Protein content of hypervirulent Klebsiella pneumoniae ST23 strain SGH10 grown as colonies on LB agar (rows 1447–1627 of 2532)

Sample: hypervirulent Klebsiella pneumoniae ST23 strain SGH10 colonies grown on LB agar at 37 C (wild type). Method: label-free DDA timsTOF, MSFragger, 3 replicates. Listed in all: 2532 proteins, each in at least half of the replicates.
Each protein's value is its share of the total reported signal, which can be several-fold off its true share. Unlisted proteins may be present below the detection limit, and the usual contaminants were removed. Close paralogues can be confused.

{"rank": 1447, "id": "AUB49067.1", "name": "2,3-diketo-5-methylthiopentyl-1-phosphate enolase-phosphatase", "abundance (ppm)": 65}
{"rank": 1448, "id": "AUB49312.1", "name": "Maltose O-acetyltransferase", "abundance (ppm)": 65}
{"rank": 1449, "id": "AUB50645.1", "name": "putative phosphatase/kinase (plasmid)", "abundance (ppm)": 65}
{"rank": 1450, "id": "AUB48787.1", "name": "Formate efflux transporter", "abundance (ppm)": 65}
{"rank": 1451, "id": "AUB47739.1", "name": "Pyridoxal kinase", "abundance (ppm)": 65}
{"rank": 1452, "id": "AUB49912.1", "name": "ATP-dependent RNA helicase", "abundance (ppm)": 65}
{"rank": 1453, "id": "AUB45949.1", "name": "tRNA pseudouridine synthase B", "abundance (ppm)": 65}
{"rank": 1454, "id": "AUB46331.1", "name": "Cobalt-precorrin-2 C20-methyltransferase", "abundance (ppm)": 65}
{"rank": 1455, "id": "AUB45987.1", "name": "2-dehydro-3-deoxyglucarate aldolase", "abundance (ppm)": 65}
{"rank": 1456, "id": "AUB46882.1", "name": "ElaA protein", "abundance (ppm)": 64}
{"rank": 1457, "id": "AUB45731.1", "name": "Glycogen debranching enzyme", "abundance (ppm)": 64}
{"rank": 1458, "id": "AUB50310.1", "name": "Ubiquinone biosynthesis monooxygenase UbiB", "abundance (ppm)": 64}
{"rank": 1459, "id": "AUB46682.1", "name": "putative repressor protein", "abundance (ppm)": 64}
{"rank": 1460, "id": "AUB45444.1", "name": "Acetolactate synthase small subunit", "abundance (ppm)": 64}
{"rank": 1461, "id": "AUB48104.1", "name": "hypothetical protein SGH10_002739", "abundance (ppm)": 64}
{"rank": 1462, "id": "AUB45631.1", "name": "Cellulose synthase, putative", "abundance (ppm)": 64}
{"rank": 1463, "id": "AUB46918.1", "name": "Malate:quinone oxidoreductase", "abundance (ppm)": 64}
{"rank": 1464, "id": "AUB46052.1", "name": "G:T/U mismatch-specific uracil/thymine DNA-glycosylase", "abundance (ppm)": 64}
{"rank": 1465, "id": "AUB49759.1", "name": "RNA methyltransferase, TrmH family, group 1", "abundance (ppm)": 64}
{"rank": 1466, "id": "AUB46922.1", "name": "hypothetical protein SGH10_001543", "abundance (ppm)": 64}
{"rank": 1467, "id": "AUB49984.1", "name": "putative transcriptional regulator of the myo-inositol catabolic operon", "abundance (ppm)": 64}
{"rank": 1468, "id": "AUB46970.1", "name": "6-phospho-beta-glucosidase", "abundance (ppm)": 64}
{"rank": 1469, "id": "AUB49756.1", "name": "Homoserine kinase", "abundance (ppm)": 64}
{"rank": 1470, "id": "AUB46020.1", "name": "Autoinducer 2 (AI-2) ABC transport system, fused AI2 transporter subunits and ATP-binding component", "abundance (ppm)": 63}
{"rank": 1471, "id": "AUB48742.1", "name": "Paraquat-inducible protein B", "abundance (ppm)": 63}
{"rank": 1472, "id": "AUB48801.1", "name": "Transport ATP-binding protein CydD", "abundance (ppm)": 63}
{"rank": 1473, "id": "AUB47279.1", "name": "Phosphoribosylglycinamide formyltransferase 2", "abundance (ppm)": 63}
{"rank": 1474, "id": "AUB46402.1", "name": "Protein-L-isoaspartate O-methyltransferase", "abundance (ppm)": 63}
{"rank": 1475, "id": "AUB49666.1", "name": "UDP-3-O-[3-hydroxymyristoyl] N-acetylglucosamine deacetylase", "abundance (ppm)": 63}
{"rank": 1476, "id": "AUB46495.1", "name": "L-proline glycine betaine ABC transport system permease protein ProV", "abundance (ppm)": 63}
{"rank": 1477, "id": "AUB49122.1", "name": "Glutathione S-transferase, subgroup 2", "abundance (ppm)": 63}
{"rank": 1478, "id": "AUB47546.1", "name": "2-keto-3-deoxy-D-arabino-heptulosonate-7- phosphate synthase I alpha", "abundance (ppm)": 63}
{"rank": 1479, "id": "AUB48632.1", "name": "Maf/YceF/YhdE family protein", "abundance (ppm)": 63}
{"rank": 1480, "id": "AUB48562.1", "name": "diguanylate cyclase/phosphodiesterase (GGDEF & EAL domains) with PAS/PAC sensor(s)", "abundance (ppm)": 62}
{"rank": 1481, "id": "AUB46116.1", "name": "Glutathionylspermidine synthase", "abundance (ppm)": 62}
{"rank": 1482, "id": "AUB48410.1", "name": "Indole-3-glycerol phosphate synthase", "abundance (ppm)": 62}
{"rank": 1483, "id": "AUB50221.1", "name": "tRNA dihydrouridine synthase A", "abundance (ppm)": 62}
{"rank": 1484, "id": "AUB48633.1", "name": "23S ribosomal RNA pseudouridine synthase C", "abundance (ppm)": 62}
{"rank": 1485, "id": "AUB47060.1", "name": "Teichoic acid export ATP-binding protein TagH", "abundance (ppm)": 62}
{"rank": 1486, "id": "AUB47229.1", "name": "Cystine ABC transporter, ATP-binding protein", "abundance (ppm)": 62}
{"rank": 1487, "id": "AUB45996.1", "name": "Inner membrane protein YhaH", "abundance (ppm)": 62}
{"rank": 1488, "id": "AUB46350.1", "name": "L-fucose isomerase", "abundance (ppm)": 62}
{"rank": 1489, "id": "AUB48773.1", "name": "hypothetical protein SGH10_003411", "abundance (ppm)": 62}
{"rank": 1490, "id": "AUB48950.1", "name": "Putative phosphatase", "abundance (ppm)": 62}
{"rank": 1491, "id": "AUB47294.1", "name": "Paraquat-inducible protein B", "abundance (ppm)": 61}
{"rank": 1492, "id": "AUB47329.1", "name": "Protein YcgL", "abundance (ppm)": 61}
{"rank": 1493, "id": "AUB48846.1", "name": "Protein ybjI", "abundance (ppm)": 61}
{"rank": 1494, "id": "AUB47065.1", "name": "capsular polysaccharide biosynthsis protein", "abundance (ppm)": 61}
{"rank": 1495, "id": "AUB47959.1", "name": "hypothetical protein SGH10_002594", "abundance (ppm)": 61}
{"rank": 1496, "id": "AUB47287.1", "name": "putative membrane protein YebY", "abundance (ppm)": 61}
{"rank": 1497, "id": "AUB48866.1", "name": "HMP-PP hydrolase (pyridoxal phosphatase) Cof", "abundance (ppm)": 61}
{"rank": 1498, "id": "AUB48642.1", "name": "Putative lipoprotein yceB precursor", "abundance (ppm)": 61}
{"rank": 1499, "id": "AUB47216.1", "name": "DNA-cytosine methyltransferase", "abundance (ppm)": 61}
{"rank": 1500, "id": "AUB48971.1", "name": "Tol biopolymer transport system, TolR protein", "abundance (ppm)": 60}
{"rank": 1501, "id": "AUB48573.1", "name": "Nudix-like NDP and NTP phosphohydrolase YmfB", "abundance (ppm)": 60}
{"rank": 1502, "id": "AUB47551.1", "name": "1,4-dihydroxy-2-naphthoyl-CoA hydrolase", "abundance (ppm)": 60}
{"rank": 1503, "id": "AUB46309.1", "name": "Propanediol utilization polyhedral body protein PduJ", "abundance (ppm)": 60}
{"rank": 1504, "id": "AUB45722.1", "name": "Putative acetyltransferase", "abundance (ppm)": 60}
{"rank": 1505, "id": "AUB46960.1", "name": "Galactose/methyl galactoside ABC transport system, ATP-binding protein MglA", "abundance (ppm)": 60}
{"rank": 1506, "id": "AUB48084.1", "name": "D-3-phosphoglycerate dehydrogenase", "abundance (ppm)": 60}
{"rank": 1507, "id": "AUB45645.1", "name": "Endoglucanase precursor", "abundance (ppm)": 60}
{"rank": 1508, "id": "AUB47231.1", "name": "hypothetical protein SGH10_001857", "abundance (ppm)": 60}
{"rank": 1509, "id": "AUB47034.1", "name": "Uridine kinase", "abundance (ppm)": 60}
{"rank": 1510, "id": "AUB47102.1", "name": "GGDEF domain protein", "abundance (ppm)": 60}
{"rank": 1511, "id": "AUB45749.1", "name": "Ferrous iron transport protein A", "abundance (ppm)": 60}
{"rank": 1512, "id": "AUB50385.1", "name": "Acetylornithine deacetylase", "abundance (ppm)": 60}
{"rank": 1513, "id": "AUB46047.1", "name": "hypothetical protein SGH10_000646", "abundance (ppm)": 60}
{"rank": 1514, "id": "AUB48433.1", "name": "L-cystine uptake protein TcyP", "abundance (ppm)": 60}
{"rank": 1515, "id": "AUB50083.1", "name": "tRNA dimethylallyltransferase", "abundance (ppm)": 60}
{"rank": 1516, "id": "AUB48478.1", "name": "Putative oxidoreductase YeaE, aldo/keto reductase family", "abundance (ppm)": 59}
{"rank": 1517, "id": "AUB48936.1", "name": "Putative cation-transporting P-type ATPase", "abundance (ppm)": 59}
{"rank": 1518, "id": "AUB48243.1", "name": "hypothetical protein SGH10_002878", "abundance (ppm)": 59}
{"rank": 1519, "id": "AUB50465.1", "name": "YihE protein, a ser/thr kinase implicated in LPS synthesis and Cpx signaling", "abundance (ppm)": 59}
{"rank": 1520, "id": "AUB50487.1", "name": "ATP synthase F0 sector subunit c", "abundance (ppm)": 59}
{"rank": 1521, "id": "AUB48917.1", "name": "", "abundance (ppm)": 59}
{"rank": 1522, "id": "AUB46951.1", "name": "LysR family transcriptional regulator YeiE", "abundance (ppm)": 59}
{"rank": 1523, "id": "AUB49171.1", "name": "Putative phosphosugar isomerase", "abundance (ppm)": 59}
{"rank": 1524, "id": "AUB47081.1", "name": "Exodeoxyribonuclease I", "abundance (ppm)": 59}
{"rank": 1525, "id": "AUB49545.1", "name": "Methionine ABC transporter ATP-binding protein", "abundance (ppm)": 59}
{"rank": 1526, "id": "AUB50045.1", "name": "Protein ytfJ precursor", "abundance (ppm)": 59}
{"rank": 1527, "id": "AUB45561.1", "name": "ADP-heptose--lipooligosaccharide heptosyltransferase II", "abundance (ppm)": 59}
{"rank": 1528, "id": "AUB45435.1", "name": "D-serine dehydratase", "abundance (ppm)": 59}
{"rank": 1529, "id": "AUB45585.1", "name": "Selenocysteine-specific translation elongation factor", "abundance (ppm)": 59}
{"rank": 1530, "id": "AUB47241.1", "name": "putative 4-deoxy-L-threo-5-hexosulose-uronate ketol-isomerase", "abundance (ppm)": 59}
{"rank": 1531, "id": "AUB48986.1", "name": "Succinate dehydrogenase cytochrome b-556 subunit", "abundance (ppm)": 58}
{"rank": 1532, "id": "AUB47741.1", "name": "Di/tripeptide permease DtpA", "abundance (ppm)": 58}
{"rank": 1533, "id": "AUB47413.1", "name": "hypothetical protein SGH10_002043", "abundance (ppm)": 58}
{"rank": 1534, "id": "AUB46386.1", "name": "Queuosine Biosynthesis QueE Radical SAM", "abundance (ppm)": 58}
{"rank": 1535, "id": "AUB48255.1", "name": "Phenylacetate degradation enoyl-CoA hydratase PaaA", "abundance (ppm)": 58}
{"rank": 1536, "id": "AUB48399.1", "name": "putative protease sohB", "abundance (ppm)": 58}
{"rank": 1537, "id": "AUB49633.1", "name": "Blue copper oxidase CueO precursor", "abundance (ppm)": 58}
{"rank": 1538, "id": "AUB46379.1", "name": "23S rRNA (Uracil-5-) -methyltransferase RumA", "abundance (ppm)": 58}
{"rank": 1539, "id": "AUB48185.1", "name": "Pca regulon regulatory protein PcaR", "abundance (ppm)": 58}
{"rank": 1540, "id": "AUB46096.1", "name": "1-acyl-sn-glycerol-3-phosphate acyltransferase", "abundance (ppm)": 58}
{"rank": 1541, "id": "AUB47334.1", "name": "Na+/H+ antiporter NhaB", "abundance (ppm)": 58}
{"rank": 1542, "id": "AUB48638.1", "name": "Virulence factor MviM", "abundance (ppm)": 58}
{"rank": 1543, "id": "AUB50349.1", "name": "dTDP-glucose 4,6-dehydratase", "abundance (ppm)": 58}
{"rank": 1544, "id": "AUB49019.1", "name": "N-acetylglucosamine-6P-responsive transcriptional repressor NagC, ROK family", "abundance (ppm)": 58}
{"rank": 1545, "id": "AUB46271.1", "name": "Galactose operon repressor, GalR-LacI family of transcriptional regulators", "abundance (ppm)": 58}
{"rank": 1546, "id": "AUB48496.1", "name": "Uncharacterized protein YeaK", "abundance (ppm)": 58}
{"rank": 1547, "id": "AUB46910.1", "name": "Two-component sensor protein RcsD", "abundance (ppm)": 58}
{"rank": 1548, "id": "AUB50272.1", "name": "NADH pyrophosphatase", "abundance (ppm)": 57}
{"rank": 1549, "id": "AUB48966.1", "name": "Quinolinate synthetase", "abundance (ppm)": 57}
{"rank": 1550, "id": "AUB46589.1", "name": "Chorismate mutase I", "abundance (ppm)": 57}
{"rank": 1551, "id": "AUB47984.1", "name": "Ribose ABC transporter, periplasmic ribose-binding protein RbsB", "abundance (ppm)": 57}
{"rank": 1552, "id": "AUB48659.1", "name": "Macro domain, ADP-ribose binding module", "abundance (ppm)": 57}
{"rank": 1553, "id": "AUB49772.1", "name": "DNA repair protein RadA", "abundance (ppm)": 57}
{"rank": 1554, "id": "AUB47621.1", "name": "Metal-dependent amidase/aminoacylase/carboxypeptidase", "abundance (ppm)": 57}
{"rank": 1555, "id": "AUB48598.1", "name": "Transcriptional regulator, SorC family", "abundance (ppm)": 57}
{"rank": 1556, "id": "AUB46599.1", "name": "Protein acetyltransferase", "abundance (ppm)": 57}
{"rank": 1557, "id": "AUB45920.1", "name": "putative ABC transporter, permease component YrbE", "abundance (ppm)": 57}
{"rank": 1558, "id": "AUB46208.1", "name": "hypothetical protein SGH10_000810", "abundance (ppm)": 57}
{"rank": 1559, "id": "AUB46881.1", "name": "Ribonuclease Z", "abundance (ppm)": 57}
{"rank": 1560, "id": "AUB48504.1", "name": "hypothetical protein SGH10_003139", "abundance (ppm)": 56}
{"rank": 1561, "id": "AUB46195.1", "name": "Single-stranded-DNA-specific exonuclease RecJ", "abundance (ppm)": 56}
{"rank": 1562, "id": "AUB49116.1", "name": "Inositol transport system sugar-binding protein", "abundance (ppm)": 56}
{"rank": 1563, "id": "AUB45506.1", "name": "Maltose-6'-phosphate glucosidase", "abundance (ppm)": 56}
{"rank": 1564, "id": "AUB48203.1", "name": "FolM Alternative dihydrofolate reductase 1", "abundance (ppm)": 56}
{"rank": 1565, "id": "AUB46187.1", "name": "RNA-binding domain protein", "abundance (ppm)": 56}
{"rank": 1566, "id": "AUB47282.1", "name": "Protease II", "abundance (ppm)": 56}
{"rank": 1567, "id": "AUB48259.1", "name": "Phenylacetate-CoA oxygenase, PaaH subunit", "abundance (ppm)": 56}
{"rank": 1568, "id": "AUB45443.1", "name": "Acetolactate synthase large subunit", "abundance (ppm)": 56}
{"rank": 1569, "id": "AUB47795.1", "name": "4-aminobutyraldehyde dehydrogenase", "abundance (ppm)": 56}
{"rank": 1570, "id": "AUB47325.1", "name": "Ribonuclease D", "abundance (ppm)": 55}
{"rank": 1571, "id": "AUB48253.1", "name": "3-hydroxyacyl-CoA dehydrogenase PaaC", "abundance (ppm)": 55}
{"rank": 1572, "id": "AUB47074.1", "name": "Histidinol dehydrogenase", "abundance (ppm)": 55}
{"rank": 1573, "id": "AUB45523.1", "name": "tRNA (guanosine(18)-2'-O)-methyltransferase", "abundance (ppm)": 55}
{"rank": 1574, "id": "AUB48669.1", "name": "Ferrous iron transport peroxidase EfeB", "abundance (ppm)": 55}
{"rank": 1575, "id": "AUB45524.1", "name": "GTP pyrophosphokinase", "abundance (ppm)": 55}
{"rank": 1576, "id": "AUB46723.1", "name": "Phosphoribosylglycinamide formyltransferase", "abundance (ppm)": 55}
{"rank": 1577, "id": "AUB49062.1", "name": "Thiol:disulfide interchange protein DsbG precursor", "abundance (ppm)": 55}
{"rank": 1578, "id": "AUB50658.1", "name": "Salmochelin Trilactone hydrolase IroD (plasmid)", "abundance (ppm)": 55}
{"rank": 1579, "id": "AUB48658.1", "name": "Transcriptional regulator, TetR family", "abundance (ppm)": 55}
{"rank": 1580, "id": "AUB50466.1", "name": "Protein yihD", "abundance (ppm)": 55}
{"rank": 1581, "id": "AUB47512.1", "name": "Oligopeptide transport system permease protein OppC", "abundance (ppm)": 55}
{"rank": 1582, "id": "AUB49705.1", "name": "Arabinose operon regulatory protein", "abundance (ppm)": 55}
{"rank": 1583, "id": "AUB50732.1", "name": "Carbamoylphosphate synthase large subunit (split protein in MJ) (plasmid)", "abundance (ppm)": 55}
{"rank": 1584, "id": "AUB45559.1", "name": "Lipopolysaccharide core biosynthesis protein RfaZ", "abundance (ppm)": 55}
{"rank": 1585, "id": "AUB45595.1", "name": "Xylulose kinase", "abundance (ppm)": 54}
{"rank": 1586, "id": "AUB45844.1", "name": "TsaC protein (YrdC domain) required for threonylcarbamoyladenosine t(6)A37 modification in tRNA", "abundance (ppm)": 54}
{"rank": 1587, "id": "AUB49431.1", "name": "Alkaline phosphatase", "abundance (ppm)": 54}
{"rank": 1588, "id": "AUB45508.1", "name": "putative membrane protein", "abundance (ppm)": 54}
{"rank": 1589, "id": "AUB48258.1", "name": "Phenylacetate-CoA oxygenase, PaaI subunit", "abundance (ppm)": 54}
{"rank": 1590, "id": "AUB48367.1", "name": "Phage shock protein B", "abundance (ppm)": 54}
{"rank": 1591, "id": "AUB46852.1", "name": "Cell division inhibitor", "abundance (ppm)": 54}
{"rank": 1592, "id": "AUB48970.1", "name": "TolA protein", "abundance (ppm)": 54}
{"rank": 1593, "id": "AUB49498.1", "name": "2-amino-3,7-dideoxy-D-threo-hept-6-ulosonate synthase", "abundance (ppm)": 54}
{"rank": 1594, "id": "AUB45983.1", "name": "Transcriptional repressor of aga operon", "abundance (ppm)": 54}
{"rank": 1595, "id": "AUB49832.1", "name": "3,4-dihydroxyphenylacetate 2,3-dioxygenase", "abundance (ppm)": 54}
{"rank": 1596, "id": "AUB48179.1", "name": "4-carboxymuconolactone decarboxylase", "abundance (ppm)": 54}
{"rank": 1597, "id": "AUB49298.1", "name": "Recombination protein RecR", "abundance (ppm)": 54}
{"rank": 1598, "id": "AUB45912.1", "name": "RNA polymerase sigma-54 factor RpoN", "abundance (ppm)": 54}
{"rank": 1599, "id": "AUB45753.1", "name": "Osmolarity sensory histidine kinase EnvZ", "abundance (ppm)": 54}
{"rank": 1600, "id": "AUB48699.1", "name": "Gamma-glutamyl-aminobutyraldehyde dehydrogenase", "abundance (ppm)": 54}
{"rank": 1601, "id": "AUB46427.1", "name": "Manganese ABC transporter, periplasmic-binding protein SitA", "abundance (ppm)": 54}
{"rank": 1602, "id": "AUB46572.1", "name": "NAD kinase", "abundance (ppm)": 54}
{"rank": 1603, "id": "AUB49295.1", "name": "Ferrochelatase, protoheme ferro-lyase", "abundance (ppm)": 54}
{"rank": 1604, "id": "AUB50311.1", "name": "putative YigP", "abundance (ppm)": 53}
{"rank": 1605, "id": "AUB49736.1", "name": "FKBP-type peptidyl-prolyl cis-trans isomerase SlpA", "abundance (ppm)": 53}
{"rank": 1606, "id": "AUB49170.1", "name": "Glucosamine--fructose-6-phosphate aminotransferase [isomerizing]", "abundance (ppm)": 53}
{"rank": 1607, "id": "AUB47261.1", "name": "Nicotinamidase/isochorismatase family protein", "abundance (ppm)": 53}
{"rank": 1608, "id": "AUB47121.1", "name": "ClbO malonyl CoA-acyl carrier protein transacylase", "abundance (ppm)": 53}
{"rank": 1609, "id": "AUB49528.1", "name": "putative glutamine amidotransferase", "abundance (ppm)": 53}
{"rank": 1610, "id": "AUB46648.1", "name": "Chaperone protein HscB", "abundance (ppm)": 53}
{"rank": 1611, "id": "AUB49056.1", "name": "C4-dicarboxylate transporter DcuC", "abundance (ppm)": 53}
{"rank": 1612, "id": "AUB46759.1", "name": "Acetaldehyde dehydrogenase, ethanolamine utilization cluster", "abundance (ppm)": 53}
{"rank": 1613, "id": "AUB48798.1", "name": "Cell division protein FtsK", "abundance (ppm)": 53}
{"rank": 1614, "id": "AUB45605.1", "name": "hypothetical protein SGH10_000196", "abundance (ppm)": 52}
{"rank": 1615, "id": "AUB47005.1", "name": "D-ribulokinase", "abundance (ppm)": 52}
{"rank": 1616, "id": "AUB49833.1", "name": "5-carboxymethyl-2-hydroxymuconate delta-isomerase", "abundance (ppm)": 52}
{"rank": 1617, "id": "AUB47281.1", "name": "inner membrane protein YebE", "abundance (ppm)": 52}
{"rank": 1618, "id": "AUB45838.1", "name": "16S ribosomal RNA methyltransferase B", "abundance (ppm)": 52}
{"rank": 1619, "id": "AUB50016.1", "name": "2-dehydro-3-deoxyphosphogluconate aldolase", "abundance (ppm)": 52}
{"rank": 1620, "id": "AUB48956.1", "name": "Putative molybdenum transport ATP-binding protein modF", "abundance (ppm)": 52}
{"rank": 1621, "id": "AUB46398.1", "name": "2-C-methyl-D-erythritol 4-phosphate cytidylyltransferase", "abundance (ppm)": 52}
{"rank": 1622, "id": "AUB45556.1", "name": "lipopolysaccharide biosynthesis protein WalW", "abundance (ppm)": 52}
{"rank": 1623, "id": "AUB46732.1", "name": "Exported zinc metalloprotease YfgC precursor", "abundance (ppm)": 52}
{"rank": 1624, "id": "AUB46985.1", "name": "Two-component response-regulatory protein YehT", "abundance (ppm)": 52}
{"rank": 1625, "id": "AUB48242.1", "name": "Gram-negative bacterial RTX secretion protein D:Secretion protein HlyD", "abundance (ppm)": 52}
{"rank": 1626, "id": "AUB45488.1", "name": "Macrophage infectivity potentiator-related protein", "abundance (ppm)": 52}
{"rank": 1627, "id": "AUB45566.1", "name": "putative divergent polysaccharide deacetylase", "abundance (ppm)": 52}